**LD42868p (Dmel\CG4041), Drosophila melanogaster**

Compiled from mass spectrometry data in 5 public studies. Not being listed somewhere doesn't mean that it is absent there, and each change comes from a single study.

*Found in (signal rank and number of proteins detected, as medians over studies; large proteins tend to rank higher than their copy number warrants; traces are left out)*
S2R+ cells; no. 2400 of 4200 (1 study)
prepupa; no. 3500 of 6900 (1 study)
head; no. 3600 of 5800 (2 studies, 3500 to 3800)

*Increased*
fat body of third instar Drosophila melanogaster larvae | POLγ exonuclease-deficient mtDNA mutator vs tamas wild-type control | 2.5-fold (n=4)